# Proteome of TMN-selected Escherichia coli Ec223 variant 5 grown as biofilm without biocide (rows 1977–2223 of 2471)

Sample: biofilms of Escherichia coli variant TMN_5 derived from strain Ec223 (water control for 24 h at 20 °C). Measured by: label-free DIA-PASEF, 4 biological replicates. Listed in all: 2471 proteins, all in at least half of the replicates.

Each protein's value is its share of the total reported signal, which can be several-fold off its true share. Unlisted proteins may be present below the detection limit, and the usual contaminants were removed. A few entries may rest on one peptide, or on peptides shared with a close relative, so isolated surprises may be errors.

| rank | gene name | protein | share (ppm) | found in |
| --- | --- | --- | --- | --- |
| 1977 | puuA | Gamma-glutamylputrescine synthetase PuuA | 21 | 3/4 |
| 1978 | oppC | Oligopeptide transport system permease protein OppC | 20 | 3/4 |
| 1979 | ymjA | Uncharacterized protein YmjA | 20 | 4/4 |
| 1980 | cyaA | Adenylate cyclase | 20 | 4/4 |
| 1981 | yliI | Aldose sugar dehydrogenase YliI | 20 | 3/4 |
| 1982 | kefG | Glutathione-regulated potassium-efflux system ancillary protein KefG | 20 | 4/4 |
| 1983 | mlaB | Intermembrane phospholipid transport system binding protein MlaB | 20 | 4/4 |
| 1984 | clpP | ATP-dependent Clp protease proteolytic subunit | 20 | 4/4 |
| 1985 | ynjD | Uncharacterized ABC transporter ATP-binding protein YnjD | 20 | 3/4 |
| 1986 | ybbP | Uncharacterized ABC transporter permease YbbP | 20 | 3/4 |
| 1987 | csrD | RNase E specificity factor CsrD | 20 | 4/4 |
| 1988 | lplT | Lysophospholipid transporter LplT | 20 | 3/4 |
| 1989 | ybaL | Putative cation/proton antiporter YbaL | 20 | 4/4 |
| 1990 | mraY | Phospho-N-acetylmuramoyl-pentapeptide-transferase | 20 | 4/4 |
| 1991 | metN | Methionine import ATP-binding protein MetN | 20 | 3/4 |
| 1992 | ybiA | N-glycosidase YbiA | 20 | 3/4 |
| 1993 | ybhF | Probable multidrug ABC transporter ATP-binding protein YbhF | 20 | 4/4 |
| 1994 | yacG | DNA gyrase inhibitor YacG | 20 | 3/4 |
| 1995 | hyaF | Hydrogenase-1 operon protein HyaF | 20 | 3/4 |
| 1996 | yjjU | Uncharacterized protein YjjU | 20 | 4/4 |
| 1997 | artQ | Arginine ABC transporter permease protein ArtQ | 20 | 3/4 |
| 1998 | dacD | D-alanyl-D-alanine carboxypeptidase DacD | 19 | 3/4 |
| 1999 | bioB | Biotin synthase | 19 | 4/4 |
| 2000 | mtlR | Mannitol operon repressor | 19 | 3/4 |
| 2001 | priB | Replication restart protein PriB | 19 | 3/4 |
| 2002 | yicH | AsmA family protein YicH | 19 | 3/4 |
| 2003 | srlD | Sorbitol-6-phosphate 2-dehydrogenase | 19 | 4/4 |
| 2004 | treR | HTH-type transcriptional regulator TreR | 19 | 4/4 |
| 2005 | ssuD | Alkanesulfonate monooxygenase | 19 | 3/4 |
| 2006 | iraP | Anti-adapter protein IraP | 19 | 4/4 |
| 2007 | feoB | Fe(2+) transporter FeoB | 19 | 3/4 |
| 2008 | sapB | Putrescine export system permease protein SapB | 19 | 3/4 |
| 2009 | mdtA | Multidrug resistance protein MdtA | 19 | 4/4 |
| 2010 | hha | Hemolysin expression-modulating protein Hha | 19 | 3/4 |
| 2011 | waaC | Lipopolysaccharide heptosyltransferase 1 | 19 | 3/4 |
| 2012 | panZ | PanD regulatory factor | 19 | 3/4 |
| 2013 | sbmA | Peptide antibiotic transporter SbmA | 19 | 3/4 |
| 2014 | qseC | Sensor protein QseC | 18 | 4/4 |
| 2015 | modC | Molybdenum import ATP-binding protein ModC | 18 | 4/4 |
| 2016 | yfgJ | Uncharacterized protein YfgJ | 18 | 3/4 |
| 2017 | ccmE | Cytochrome c-type biogenesis protein CcmE | 18 | 4/4 |
| 2018 | mdlA | Multidrug resistance-like ATP-binding protein MdlA | 18 | 3/4 |
| 2019 | yiaC | Peptidyl-lysine N-acetyltransferase YiaC | 18 | 3/4 |
| 2020 | glcA | Glycolate permease GlcA | 18 | 3/4 |
| 2021 | srlE | PTS system glucitol/sorbitol-specific EIIB component | 18 | 3/4 |
| 2022 | mscM | Miniconductance mechanosensitive channel MscM | 18 | 4/4 |
| 2023 | leuA | 2-isopropylmalate synthase | 18 | 4/4 |
| 2024 | yjiL | Uncharacterized protein YjiL | 18 | 3/4 |
| 2025 | iap | Alkaline phosphatase isozyme conversion protein | 17 | 4/4 |
| 2026 | entA | 2,3-dihydro-2,3-dihydroxybenzoate dehydrogenase | 17 | 3/4 |
| 2027 | ydcR | Uncharacterized HTH-type transcriptional regulator YdcR | 17 | 3/4 |
| 2028 | hypF | Carbamoyltransferase HypF | 17 | 4/4 |
| 2029 | mepA | Penicillin-insensitive murein endopeptidase | 17 | 3/4 |
| 2030 | scpB | Methylmalonyl-CoA decarboxylase | 17 | 3/4 |
| 2031 | rnt | Ribonuclease T | 17 | 4/4 |
| 2032 | ybjT | Putative NAD(P)-binding protein YbjT | 17 | 3/4 |
| 2033 | mdaB | NADPH:quinone oxidoreductase MdaB | 17 | 3/4 |
| 2034 | tdcD | Propionate kinase | 17 | 3/4 |
| 2035 | otnK | 3-oxo-tetronate kinase | 17 | 4/4 |
| 2036 | treF | Cytoplasmic trehalase | 17 | 3/4 |
| 2037 | thrB | Homoserine kinase | 17 | 4/4 |
| 2038 | entE | Enterobactin synthase component E | 17 | 3/4 |
| 2039 | xylA | Xylose isomerase | 17 | 4/4 |
| 2040 | mgtA | Magnesium-transporting ATPase, P-type 1 | 17 | 4/4 |
| 2041 | rlhA | 23S rRNA 5-hydroxycytidine C2501 synthase | 17 | 4/4 |
| 2042 | yeiS | Uncharacterized protein YeiS | 17 | 3/4 |
| 2043 | dmsD | Tat proofreading chaperone DmsD | 17 | 4/4 |
| 2044 | glpG | Rhomboid protease GlpG | 17 | 4/4 |
| 2045 | xerD | Tyrosine recombinase XerD | 16 | 4/4 |
| 2046 | yehX | Glycine betaine uptake system ATP-binding protein YehX | 16 | 3/4 |
| 2047 | betB | Betaine aldehyde dehydrogenase | 16 | 4/4 |
| 2048 | paaK | Phenylacetate-coenzyme A ligase | 16 | 3/4 |
| 2049 | hipA | Serine/threonine-protein kinase toxin HipA | 16 | 3/4 |
| 2050 | hypA | Hydrogenase maturation factor HypA | 16 | 3/4 |
| 2051 | ibaG | Acid stress protein IbaG | 16 | 4/4 |
| 2052 | plsX | Phosphate acyltransferase | 16 | 3/4 |
| 2053 | lptC | Lipopolysaccharide export system protein LptC | 16 | 3/4 |
| 2054 | nhaB | Na(+)/H(+) antiporter NhaB | 16 | 4/4 |
| 2055 | xseA | Exodeoxyribonuclease 7 large subunit | 16 | 3/4 |
| 2056 | pldB | Lysophospholipase L2 | 16 | 4/4 |
| 2057 | puuC | NADP/NAD-dependent aldehyde dehydrogenase PuuC | 16 | 4/4 |
| 2058 | ybjN | Uncharacterized protein YbjN | 16 | 3/4 |
| 2059 | bioA | Adenosylmethionine-8-amino-7-oxononanoate aminotransferase | 16 | 3/4 |
| 2060 | trpE | Anthranilate synthase component 1 | 16 | 3/4 |
| 2061 | edd | Phosphogluconate dehydratase | 16 | 4/4 |
| 2062 | recJ | Single-stranded-DNA-specific exonuclease RecJ | 16 | 3/4 |
| 2063 | rpoH | RNA polymerase sigma factor RpoH | 16 | 3/4 |
| 2064 | ybeM | Putative protein YbeM | 16 | 4/4 |
| 2065 | sufD | Iron-sulfur cluster assembly protein SufD | 16 | 3/4 |
| 2066 | ydcA | Uncharacterized protein YdcA | 16 | 2/4 |
| 2067 | hycF | Formate hydrogenlyase subunit 6 | 16 | 3/4 |
| 2068 | yfaZ | Outer membrane protein YfaZ | 16 | 3/4 |
| 2069 | rtcB | RNA-splicing ligase RtcB | 16 | 3/4 |
| 2070 | nanK | N-acetylmannosamine kinase | 16 | 4/4 |
| 2071 | nanM | N-acetylneuraminate epimerase | 16 | 3/4 |
| 2072 | arsC | Arsenate reductase | 16 | 3/4 |
| 2073 | ybjX | Uncharacterized protein YbjX | 16 | 3/4 |
| 2074 | tap | Methyl-accepting chemotaxis protein IV | 16 | 3/4 |
| 2075 | yhfZ | Uncharacterized protein YhfZ | 16 | 3/4 |
| 2076 | ymgD | Uncharacterized protein YmgD | 15 | 3/4 |
| 2077 | yoaE | UPF0053 inner membrane protein YoaE | 15 | 3/4 |
| 2078 | qseB | Transcriptional regulatory protein QseB | 15 | 3/4 |
| 2079 | yibI | Uncharacterized protein YibI | 15 | 2/4 |
| 2080 | trpGD | Bifunctional protein TrpGD | 15 | 3/4 |
| 2081 | tilS | tRNA(Ile)-lysidine synthase | 15 | 3/4 |
| 2082 | lysA | Diaminopimelate decarboxylase | 15 | 3/4 |
| 2083 | sapC | Putrescine export system permease protein SapC | 15 | 4/4 |
| 2084 | pabB | Aminodeoxychorismate synthase component 1 | 15 | 3/4 |
| 2085 | bfd | Bacterioferritin-associated ferredoxin | 15 | 2/4 |
| 2086 | hemA | Glutamyl-tRNA reductase | 15 | 3/4 |
| 2087 | hycG | Formate hydrogenlyase subunit 7 | 15 | 4/4 |
| 2088 | tdcG | L-serine dehydratase TdcG | 15 | 3/4 |
| 2089 | yfgG | Protein YfgG | 15 | 3/4 |
| 2090 | fdoI | Formate dehydrogenase, cytochrome b556(fdo) subunit | 15 | 3/4 |
| 2091 | hiuH | 5-hydroxyisourate hydrolase | 15 | 3/4 |
| 2092 | basR | Transcriptional regulatory protein BasR | 15 | 4/4 |
| 2093 | yigZ | IMPACT family member YigZ | 15 | 3/4 |
| 2094 | paaJ | 3-oxoadipyl-CoA/3-oxo-5,6-dehydrosuberyl-CoA thiolase | 15 | 4/4 |
| 2095 | cobT | Nicotinate-nucleotide--dimethylbenzimidazole phosphoribosyltransferase | 15 | 4/4 |
| 2096 | fliP | Flagellar biosynthetic protein FliP | 15 | 3/4 |
| 2097 | aer | Aerotaxis receptor | 15 | 3/4 |
| 2098 | tcyN | L-cystine transport system ATP-binding protein TcyN | 15 | 4/4 |
| 2099 | ydjJ | Uncharacterized zinc-type alcohol dehydrogenase-like protein YdjJ | 15 | 4/4 |
| 2100 | yeeA | Inner membrane protein YeeA | 15 | 3/4 |
| 2101 | lsrC | Autoinducer 2 import system permease protein LsrC | 15 | 3/4 |
| 2102 | ydjH | Uncharacterized sugar kinase YdjH | 15 | 3/4 |
| 2103 | yqeB | Uncharacterized protein YqeB | 14 | 3/4 |
| 2104 | ybiX | PKHD-type hydroxylase YbiX | 14 | 2/4 |
| 2105 | bcr | Bicyclomycin resistance protein | 14 | 3/4 |
| 2106 | lpxK | Tetraacyldisaccharide 4'-kinase | 14 | 4/4 |
| 2107 | nemR | HTH-type transcriptional repressor NemR | 14 | 3/4 |
| 2108 | pliG | Inhibitor of g-type lysozyme | 14 | 3/4 |
| 2109 | nfo | Endonuclease 4 | 14 | 3/4 |
| 2110 | fucU | L-fucose mutarotase | 14 | 4/4 |
| 2111 | ygeA | Broad specificity amino-acid racemase YgeA | 14 | 3/4 |
| 2112 | gcvR | Glycine cleavage system transcriptional repressor | 14 | 4/4 |
| 2113 | gntT | High-affinity gluconate transporter | 14 | 3/4 |
| 2114 | yggU | UPF0235 protein YggU | 14 | 3/4 |
| 2115 | dnaT | Replication restart protein DnaT | 14 | 3/4 |
| 2116 | topB | DNA topoisomerase 3 | 14 | 4/4 |
| 2117 | paoC | Aldehyde oxidoreductase molybdenum-binding subunit PaoC | 14 | 3/4 |
| 2118 | alkB | Alpha-ketoglutarate-dependent dioxygenase AlkB | 14 | 3/4 |
| 2119 | sbcD | Nuclease SbcCD subunit D | 14 | 3/4 |
| 2120 | yphA | Inner membrane protein YphA | 14 | 3/4 |
| 2121 | dgcP | Diguanylate cyclase DgcP | 14 | 3/4 |
| 2122 | dgcZ | Diguanylate cyclase DgcZ | 14 | 3/4 |
| 2123 | abgB | p-aminobenzoyl-glutamate hydrolase subunit B | 14 | 3/4 |
| 2124 | macB | Macrolide export ATP-binding/permease protein MacB | 14 | 3/4 |
| 2125 | yfhL | Ferredoxin YfhL | 14 | 3/4 |
| 2126 | lrhA | Probable HTH-type transcriptional regulator LrhA | 14 | 3/4 |
| 2127 | mqo | Malate:quinone oxidoreductase | 14 | 3/4 |
| 2128 | hslR | Heat shock protein 15 | 14 | 2/4 |
| 2129 | ampE | Protein AmpE | 14 | 4/4 |
| 2130 | yibT | Uncharacterized protein YibT | 14 | 3/4 |
| 2131 | ydjL | Uncharacterized zinc-type alcohol dehydrogenase-like protein YdjL | 14 | 3/4 |
| 2132 | menF | Isochorismate synthase MenF | 14 | 4/4 |
| 2133 | malT | HTH-type transcriptional regulator MalT | 14 | 3/4 |
| 2134 | baeS | Signal transduction histidine-protein kinase BaeS | 14 | 4/4 |
| 2135 | nrdG | Anaerobic ribonucleoside-triphosphate reductase-activating protein | 13 | 4/4 |
| 2136 | yedJ | Uncharacterized protein YedJ | 13 | 3/4 |
| 2137 | priA | Replication restart protein PriA | 13 | 3/4 |
| 2138 | xylR | Xylose operon regulatory protein | 13 | 3/4 |
| 2139 | yghB | Inner membrane protein YghB | 13 | 2/4 |
| 2140 | dmlR | HTH-type transcriptional regulator DmlR | 13 | 4/4 |
| 2141 | ypdB | Transcriptional regulatory protein YpdB | 13 | 3/4 |
| 2142 | menA | 1,4-dihydroxy-2-naphthoate octaprenyltransferase | 13 | 3/4 |
| 2143 | yqeF | Probable acetyl-CoA acetyltransferase | 13 | 3/4 |
| 2144 | yeiI | Uncharacterized sugar kinase YeiI | 13 | 3/4 |
| 2145 | mepK | Peptidoglycan L,D-endopeptidase MepK | 13 | 3/4 |
| 2146 | recC | RecBCD enzyme subunit RecC | 13 | 3/4 |
| 2147 | holB | DNA polymerase III subunit delta' | 13 | 3/4 |
| 2148 | xseB | Exodeoxyribonuclease 7 small subunit | 13 | 3/4 |
| 2149 | clsC | Cardiolipin synthase C | 13 | 4/4 |
| 2150 | rbsC | Ribose import permease protein RbsC | 13 | 3/4 |
| 2151 | mdlB | Multidrug resistance-like ATP-binding protein MdlB | 13 | 3/4 |
| 2152 | cheB | Protein-glutamate methylesterase/protein-glutamine glutaminase | 13 | 3/4 |
| 2153 | glcF | Glycolate oxidase iron-sulfur subunit | 13 | 3/4 |
| 2154 | ampC | Beta-lactamase | 13 | 4/4 |
| 2155 | malS | Periplasmic alpha-amylase | 13 | 3/4 |
| 2156 | proXp-y | Multifunctional Ser/Thr-tRNA deacylase ProXp-y | 13 | 3/4 |
| 2157 | murR | HTH-type transcriptional regulator MurR | 13 | 3/4 |
| 2158 | dtd | D-aminoacyl-tRNA deacylase | 13 | 3/4 |
| 2159 | kdgK | 2-dehydro-3-deoxygluconokinase | 13 | 3/4 |
| 2160 | yjbB | Putative inorganic phosphate export protein YjbB | 12 | 3/4 |
| 2161 | tapT | tRNA-uridine aminocarboxypropyltransferase | 12 | 4/4 |
| 2162 | ycfJ | Uncharacterized protein YcfJ | 12 | 3/4 |
| 2163 | hdfR | HTH-type transcriptional regulator HdfR | 12 | 3/4 |
| 2164 | amtB | Ammonium transporter AmtB | 12 | 3/4 |
| 2165 | kefF | Glutathione-regulated potassium-efflux system ancillary protein KefF | 12 | 3/4 |
| 2166 | gsiA | Glutathione import ATP-binding protein GsiA | 12 | 3/4 |
| 2167 | priC | Replication restart protein PriC | 12 | 3/4 |
| 2168 | fhuE | Hydroxamate siderophore receptor FhuE | 12 | 3/4 |
| 2169 | fliI | Flagellum-specific ATP synthase | 12 | 3/4 |
| 2170 | yedK | Abasic site processing protein YedK | 12 | 2/4 |
| 2171 | chbF | 6-phospho-beta-glucosidase | 12 | 4/4 |
| 2172 | garD | Galactarate dehydratase (L-threo-forming) | 12 | 3/4 |
| 2173 | ygaZ | Inner membrane protein YgaZ | 12 | 3/4 |
| 2174 | mutH | DNA mismatch repair protein MutH | 12 | 3/4 |
| 2175 | eutL | Bacterial microcompartment shell protein EutL | 12 | 3/4 |
| 2176 | ftsB | Cell division protein FtsB | 12 | 4/4 |
| 2177 | ccmH | Cytochrome c-type biogenesis protein CcmH | 12 | 3/4 |
| 2178 | csiE | Stationary phase-inducible protein CsiE | 12 | 4/4 |
| 2179 | yqeA | Carbamate kinase-like protein YqeA | 12 | 3/4 |
| 2180 | ybiO | Moderate conductance mechanosensitive channel YbiO | 12 | 3/4 |
| 2181 | livG | High-affinity branched-chain amino acid transport ATP-binding protein LivG | 12 | 3/4 |
| 2182 | hisM | Histidine/lysine/arginine/ornithine transport system permease protein HisM | 12 | 4/4 |
| 2183 | guaD | Guanine deaminase | 12 | 3/4 |
| 2184 | fes | Iron(III) enterobactin esterase | 12 | 3/4 |
| 2185 | hisI | Histidine biosynthesis bifunctional protein HisIE | 12 | 3/4 |
| 2186 | hrpB | ATP-dependent RNA helicase HrpB | 12 | 3/4 |
| 2187 | cheZ | Protein phosphatase CheZ | 12 | 3/4 |
| 2188 | lacZ | Beta-galactosidase | 12 | 4/4 |
| 2189 | ccmF | Cytochrome c-type biogenesis protein CcmF | 12 | 3/4 |
| 2190 | ybeH | Putative protein YbeH | 12 | 4/4 |
| 2191 | tusC | Protein TusC | 12 | 3/4 |
| 2192 | yqiA | Esterase YqiA | 11 | 3/4 |
| 2193 | ychA | UPF0162 protein YchA | 11 | 3/4 |
| 2194 | cpxP | Periplasmic protein CpxP | 11 | 3/4 |
| 2195 | bioF | 8-amino-7-oxononanoate synthase | 11 | 3/4 |
| 2196 | yegD | Uncharacterized chaperone protein YegD | 11 | 3/4 |
| 2197 | xdhD | Probable hypoxanthine oxidase XdhD | 11 | 4/4 |
| 2198 | entH | Proofreading thioesterase EntH | 11 | 3/4 |
| 2199 | hemW | Heme chaperone HemW | 11 | 2/4 |
| 2200 | ykgA | Putative HTH-type transcriptional regulator YkgA | 11 | 3/4 |
| 2201 | menE | 2-succinylbenzoate--CoA ligase | 11 | 3/4 |
| 2202 | tusB | Protein TusB | 11 | 3/4 |
| 2203 | potH | Putrescine transport system permease protein PotH | 11 | 3/4 |
| 2204 | yihD | Protein YihD | 11 | 4/4 |
| 2205 | elyC | Envelope biogenesis factor ElyC | 11 | 4/4 |
| 2206 | ruvC | Crossover junction endodeoxyribonuclease RuvC | 11 | 3/4 |
| 2207 | yihF | Uncharacterized protein YihF | 11 | 3/4 |
| 2208 | dcuS | Sensor histidine kinase DcuS | 11 | 4/4 |
| 2209 | mntS | Small protein MntS | 11 | 3/4 |
| 2210 | betI | HTH-type transcriptional regulator BetI | 11 | 3/4 |
| 2211 | pdeI | Probable cyclic di-GMP phosphodiesterase PdeI | 11 | 3/4 |
| 2212 | rstB | Sensor protein RstB | 11 | 3/4 |
| 2213 | allA | Ureidoglycolate lyase | 11 | 3/4 |
| 2214 | pdeC | Probable cyclic di-GMP phosphodiesterase PdeC | 11 | 3/4 |
| 2215 | glpE | Thiosulfate sulfurtransferase GlpE | 11 | 2/4 |
| 2216 | ypeB | Uncharacterized protein YpeB | 10 | 3/4 |
| 2217 | rutR | HTH-type transcriptional regulator RutR | 10 | 3/4 |
| 2218 | gfcB | Uncharacterized lipoprotein GfcB | 10 | 3/4 |
| 2219 | livF | High-affinity branched-chain amino acid transport ATP-binding protein LivF | 10 | 3/4 |
| 2220 | ulaR | HTH-type transcriptional regulator UlaR | 10 | 4/4 |
| 2221 | yebG | Uncharacterized protein YebG | 10 | 3/4 |
| 2222 | ycgR | Flagellar brake protein YcgR | 10 | 2/4 |
| 2223 | ftsQ | Cell division protein FtsQ | 10 | 3/4 |